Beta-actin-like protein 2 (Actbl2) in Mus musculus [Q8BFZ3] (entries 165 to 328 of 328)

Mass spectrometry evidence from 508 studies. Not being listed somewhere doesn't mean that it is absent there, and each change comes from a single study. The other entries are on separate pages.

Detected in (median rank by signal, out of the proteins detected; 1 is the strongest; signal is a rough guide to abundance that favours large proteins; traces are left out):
* hepatocytes: rank 1300 of 3900 (3 studies, 190 to 2500)
* stomach: rank 1900 of 7700 (3 studies, 780 to 1900)
* thalamus: rank 1500 of 5200 (2 studies, 120 to 3000)
* heart left ventricle: rank 1300 of 3700 (2 studies, 250 to 2400)
* oocytes and preimplantation embryos: rank 1100 of 2600 (1 study)
* CD4+ T cells: rank 1800 of 6600 (8 studies, middle half 390 to 3600)
* lung: rank 1700 of 5700 (12 studies, middle half 380 to 2600)
* prostate: rank 1300 of 3100 (2 studies, 510 to 2000)
* cortex: rank 1300 of 2900 (2 studies, 1100 to 1400)
* cortical thymic epithelial cells: rank 1300 of 2900 (1 study)
* frontal cortex: rank 1700 of 5400 (2 studies, 100 to 3400)
* IMG microglial cells: rank 2200 of 7700 (2 studies, 2000 to 2400)
* primary myoblasts: rank 1900 of 6000 (1 study)
* left ventricle: rank 1800 of 4800 (3 studies, 360 to 2200)
* reticulocytes: rank 1100 of 1900 (1 study)
* bone marrow monocytes: rank 1700 of 4100 (1 study)
* RAW264.7 cells: rank 1700 of 3800 (4 studies, 280 to 2100)
* glomerular endothelial cells: rank 1800 of 4000 (1 study)
* adipose tissue: rank 2300 of 6500 (1 study)
* cortico-hippocampal neurons: rank 1700 of 3800 (1 study)
* right ventricle: rank 2000 of 4800 (2 studies, 1800 to 2200)
* hippocampal graft (Homo sapiens with Mus musculus): rank 2600 of 7600 (1 study)
* cortical GFP-negative cells: rank 1900 of 3900 (2 studies, 1800 to 2000)
* ileum: rank 1900 of 3800 (2 studies, 440 to 3300)
* spermatogonia: rank 2600 of 7300 (1 study)
* posterior presomitic mesoderm: rank 2600 of 7400 (1 study)
* 1-cell embryo: rank 1500 of 2500 (1 study)
* striatum: rank 2300 of 5700 (7 studies, 34 to 4800)
* pre-B cells: rank 1700 of 3100 (1 study)
* lymph node fibroblastic reticular cells: rank 1700 of 2800 (1 study)
* kidney tubules: rank 2500 of 6100 (2 studies, 2300 to 2700)
* 2-cell embryo: rank 1500 of 2200 (1 study)
* diaphragm: rank 2500 of 6100 (1 study)
* round spermatids: rank 2500 of 6100 (2 studies, 1300 to 3800)
* pancreatic epithelial cells: rank 2400 of 5400 (1 study)
* blood progenitor cells: rank 3100 of 8300 (1 study)
* somites: rank 3000 of 7500 (1 study)
* anterior presomitic mesoderm: rank 3000 of 7500 (1 study)
* J774A.1 cells: rank 2000 of 3200 (2 studies, 200 to 3900)
* immortalized bone marrow-derived macrophages: rank 2600 of 4800 (4 studies, 1500 to 4000)
* lung tumor: rank 2600 of 4400 (1 study)
* LM3 cells: rank 3000 of 5800 (1 study)
* small cell lung cancer cells: rank 3000 of 5700 (1 study)
* pericytes: rank 2800 of 5000 (1 study)
* intestinal epithelial cells: rank 3400 of 7300 (1 study)
* B cells: rank 3200 of 6000 (1 study)
* preosteoclasts: rank 3000 of 5600 (1 study)
* colon epithelial cells: rank 3900 of 6800 (3 studies, 1600 to 5400)
* distal colon: rank 3800 of 6000 (1 study)
* embryo head: rank 4300 of 7400 (1 study)
* large intestine: rank 4400 of 7300 (1 study)
* proximal colon: rank 4100 of 5900 (1 study)
* ML-1 cells: rank 4900 of 7000 (1 study)
* fibroblasts: rank 5300 of 7900 (1 study)

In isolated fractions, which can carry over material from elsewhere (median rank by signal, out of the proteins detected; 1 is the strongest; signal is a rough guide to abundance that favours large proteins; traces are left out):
* brain endothelial cells, extracellular vesicles: rank 2 of 4900 (1 study)
* bone marrow neutrophils, neutrophil extracellular traps (Mus musculus with SFTS virus): rank 14 of 4200 (1 study)
* cultured cancer cell lines, extracellular vesicles: rank 10 of 1400 (1 study)
* bone marrow neutrophils, neutrophil extracellular traps: rank 20 of 4600 (1 study)
* striatum, synaptosomes: rank 34 of 7800 (1 study)
* lung, extracellular vesicles: rank 24 of 2600 (1 study)
* K7M2 cells, extracellular vesicles: rank 13 of 700 (1 study)
* B16-F10 cells, extracellular vesicles: rank 20 of 1300 (1 study)
* splenic dendritic cells, plasma membrane: rank 21 of 1400 (1 study)
* stem cells, chromatin: rank 44 of 4300 (1 study)
* brain endothelial cells, culture medium: rank 31 of 2000 (1 study)
* Melan-A cells, extracellular vesicles: rank 20 of 830 (1 study)
* induced regulatory T cells, cell surface: rank 57 of 2400 (1 study)
* brain, myelin: rank 28 of 490 (2 studies, 24 to 31)
* pancreatic stellate cells, culture medium: rank 22 of 260 (1 study)
* RAW264.7 cells, phagosomes: rank 75 of 2800 (1 study)
* liver, extracellular vesicles: rank 54 of 1400 (1 study)
* dental epithelium, cytoplasm: rank 42 of 790 (1 study)
* skeletal muscle, insoluble fraction: rank 68 of 1800 (1 study)
* E0771 LM2 cells, plasma membrane: rank 94 of 3300 (1 study)
* striatum, synaptic membranes: rank 96 of 2400 (1 study)
* cortical cultures, culture medium: rank 110 of 2500 (1 study)
* bone marrow, membranes: rank 220 of 8500 (1 study)
* 9091 pancreatic cancer cells, culture medium: rank 160 of 2700 (1 study)
* cortical neurons, membranes: rank 130 of 1900 (1 study)
* splenic dendritic cells, intracellular compartment: rank 120 of 1500 (1 study)
* tail tendon, soluble fraction: rank 160 of 2600 (1 study)
* T-cell blasts, T-cell immunological synaptosomes: rank 190 of 3300 (1 study)
* C2C12 cells, nucleus: rank 250 of 5800 (1 study)
* inferior colliculus, synaptosome-enriched P2 fraction: rank 250 of 4700 (1 study)
* primary hepatocytes, culture medium: rank 210 of 2900 (1 study)
* skeletal muscle, soluble fraction: rank 280 of 3100 (1 study)
* Neuro-2a cells, insoluble fraction: rank 150 of 800 (1 study)
* embryonic stem cells, nucleus: rank 380 of 4200 (1 study)
* 8661 pancreatic cancer cells, culture medium: rank 310 of 2600 (1 study)
* small intestinal epithelial cells, membranes: rank 580 of 6400 (1 study)
* embryonic stem cells, chromatin: rank 550 of 5700 (2 studies, 81 to 1000)
* mesothelial cells, cytosol: rank 490 of 4200 (1 study)
* embryonic stem cells, mitotic chromosomes: rank 460 of 3100 (1 study)
* bone marrow, cytoplasm: rank 730 of 7300 (1 study)
* C2C12 cells, cytoplasm: rank 1100 of 6900 (1 study)
* small intestinal epithelial cells, cytosol: rank 940 of 4900 (1 study)
* T-cell blasts, exosomes: rank 900 of 3100 (1 study)
* J774 macrophages, light membranes: rank 920 of 3100 (1 study)
* gonadal white adipocytes, culture medium: rank 1600 of 6900 (1 study)
* mesothelial cells, membranes: rank 1700 of 6000 (1 study)
* brain microvessels, microvascular fragments: rank 2100 of 9100 (1 study)

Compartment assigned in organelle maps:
* actin cytoskeleton: kidney, liver, tibialis anterior muscle, E14TG2a cells

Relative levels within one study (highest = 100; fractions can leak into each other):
* mesangial cells 100, podocytes 63, glomerular endothelial cells 11
* thymus 100, spleen 78
* morula 100, late 1-cell embryo 52, 4-cell embryo 47, late 2-cell embryo 41, down to blastocyst 19
* skeletal muscle 100, muscle-tendon junction 71, tendon 43
* cultured microglia 100, BV-2 cells 33, microglia 23
* bone marrow 100, stomach 78, spleen 42, large intestine 39, down to brain 31
* sciatic nerve 100, dorsal spinal cord 64, dorsal root ganglion 63, paw skin 15
* fractions of 4T1 cells: blebbisomes 100, motile vesicles 46, large extracellular vesicles 26, 2800 g pellet 18, down to small extracellular vesicles 9

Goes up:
* Myc knockout vs control, in splenic follicular B cells from mice, sorted and activated in culture with anti-IgM and IL-4 for 24 h: 3.3-fold (n=3)
* MYCi361 vs untreated, both activated, in primary B cells from mouse lymph nodes: 1.6-fold (n=3)
* mTOR inhibitor (5 days) vs normal E4.5, in single pre-implantation mouse embryos: 1.8-fold (n=4)
* Compound 27 Elovl1 inhibitor (7 days) vs vehicle, in membrane fraction of bone marrow cells from INR leukemic mice co-cultured with bone marrow endothelial cells: 1.7-fold (n=3)
* LPS (48 h) vs unchallenged, wild type mice, in bronchoalveolar lavage fluid of mice: 3.2-fold
* LPS (48 h) vs unchallenged, mannose receptor knockout mice, in bronchoalveolar lavage fluid of mice: 2.9-fold
* insulin glargine vs vehicle, in Atm knockout, in cerebellum of adult mice: 1.5-fold (n=3)
* 48 h of epiblast-like cell induction vs untreated, in mouse embryonic stem cells (E14TG2a) differentiated towards epiblast-like cells: 4.9-fold (n=4)
* 72 h of epiblast-like cell induction vs untreated, in mouse embryonic stem cells (E14TG2a) differentiated towards epiblast-like cells: 2.6-fold (n=4)
* serum/LIF steady state vs 2iL ground state, in mouse E14Tg2a embryonic stem cells: 2.4-fold (n=3)
* epiblast-like stem cells (72 h) vs 2iL ground state, in mouse E14Tg2a embryonic stem cells: 2.3-fold (n=3)
* 2iL to serum/LIF for 1 day vs 2iL, in mouse E14Tg2a embryonic stem cells: 3.8-fold (n=3)
* 2iL to serum/LIF for 3 days vs 2iL, in mouse E14Tg2a embryonic stem cells: 2.6-fold (n=3)
* 2iL to serum/LIF for 7 days vs 2iL, in mouse E14Tg2a embryonic stem cells: 1.9-fold (n=3)
* Lrrc58 siRNA A vs scramble siRNA, in primary hepatocytes isolated from mouse liver, cultured: 1.8-fold (n=5)
* unilateral ureteral obstruction vs sham operation, in kidney of adult mice: 2.1-fold (n=5)
* DEN-induced tumor vs saline-treated liver, in mitochondria isolated from liver of adult C3H/HeJ mice: 8.2-fold (n=8)
* hepatocyte-specific Atg7 knockout vs control, in cytoplasmic fraction of livers from 3-month-old C57BL/6 mice: 1.7-fold
* hepatocyte Atg7 knockout with p62 S351A vs control, in cytoplasmic fraction of livers from 3-month-old C57BL/6 mice: 1.8-fold
* bleomycin vs saline, in Vcan heterozygous mice, in lung tissue of mice: 2.1-fold (n=3)
* postnatal day 5 vs day 2, in oocytes isolated from mouse ovaries: 1.6-fold (n=6)
* heat stress vs control, in mouse RAW264.7 macrophage cells: 1.8-fold (n=3)
* IFN-γ and LPS (24 h) vs untreated, in mouse RAW264.7 macrophage cell line: 2.3-fold (n=3, technical repeats)
* early diplotene vs late pachytene spermatocytes, in sorted male germ cells from mouse testis: 14-fold (n=3)
* 4 weeks vs 1 week of age, in spleen of C57BL/6J mice: 1.6-fold (n=10)

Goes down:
* anti-CD40 (40 h) vs naive, in B cells purified from lymph nodes of adult C57BL/6 mice: 5.9-fold (n=3)
* anti-CD40 + IL-4 (40 h) vs naive, in B cells purified from lymph nodes of adult C57BL/6 mice: 13-fold (n=3)
* anti-IgM + anti-CD40 + IL-4 (40 h) vs naive, in B cells purified from lymph nodes of adult C57BL/6 mice: 18-fold (n=3)
* anti-IgM + IL-4 (40 h) vs naive, in B cells purified from lymph nodes of adult C57BL/6 mice: 15-fold (n=3)
* 4 weeks vs 1 week of age, in brain of C57BL/6J mice: 1.5-fold (n=9)
* day 3 vs day 0 of reprogramming, wild-type, in mouse embryonic fibroblasts and early iPSC colonies during reprogramming with Yamanaka factors: 3.1-fold (n=3)
* day 3 vs day 0 of reprogramming, CYLD-deficient, in mouse embryonic fibroblasts and early iPSC colonies during reprogramming with Yamanaka factors: 2.1-fold (n=3)
* Coxiella burnetii infection vs uninfected, in extracellular vesicles from J774 mouse macrophage cultures: 2.1-fold
* 4F mini-oocytes (day 21) vs in vivo fully grown oocytes, in oocyte-like cells (mini-oocytes) induced in culture from mouse embryonic stem cells vs fully grown oocytes collected from ovaries of mice: 2-fold (n=3)
* 24 h activation with anti-CD3/CD28 vs resting, young mice, in naive CD4+ T cells purified from spleens of mice: 2.3-fold (n=3)
* E15.5 vs E14, in neocortex lysate of CD-1 mice: 2.2-fold (n=3)
* cligosiban vs vehicle gel, both with imiquimod, in back skin of adult mice: 1.7-fold (n=6)
* proximal tubule megalin deletion vs Cre-negative control, before cardiac arrest and CPR, in 24 h urine collections from adult LRP2(fl/fl);apoE-Cre mice: 7.5-fold (n=2)

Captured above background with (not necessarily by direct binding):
* PSD95 turboID vs cytosolic turboID, in streptavidin pull-downs of biotinylated proteins from mouse cortical neurons: 4.3-fold (n=2)
* TurboID pull-down vs general negative control, in TurboID streptavidin pull-downs from mouse embryonic fibroblast cells: 2.2-fold (n=5)
* 3XFLAG-TAZ pull-down vs 3XFLAG-Ruby pull-down, in anti-FLAG pull-downs from conditionally immortalized mouse podocytes (hsMPs) expressing 3XFLAG-tagged protein: quantified only in TAZ bait (n=5)

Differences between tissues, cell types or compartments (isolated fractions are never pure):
* MoVes vs small EVs, in extracellular vesicles from mouse 4T1 breast cancer cells: 5.8-fold higher (n=3)
* CD11b-high vs CD11b-low precursors, both from control mice, in Mus musculus bone marrow monocytes: 1.6-fold higher (n=4)
* isolated brain endothelial cells vs full brain tissue, in Mus musculus: 5.6-fold higher (n=4)
* GFP-positive interneurons vs GFP-negative cells, both sham, in Mus musculus: 1.9-fold higher (n=6)
* hippocampus vs cerebral cortex, in Mus musculus: 1.8-fold higher (n=16)
* liver vs brain, in Mus musculus: 2.7-fold lower (n=2)
* lung vs liver, ZT7, in Mus musculus nuclear extract: 3.8-fold higher (n=3)
* lung vs liver, ZT10, in Mus musculus nuclear extract: 3.4-fold higher (n=3)
* mesangial cells vs endothelial cells, in Mus musculus: 7.8-fold higher (n=5)
* podocytes vs endothelial cells, in Mus musculus: 5.7-fold higher (n=5)
* TIS vs parental cell lysate, in Mus musculus T-cell blasts: 5-fold higher (n=3)
* exosomes vs parental cell lysate, in Mus musculus T-cell blasts: 1.6-fold higher (n=3)
* tendon vs central muscle, in soleus muscle of mice, dissected into parts: 2.6-fold lower (n=4)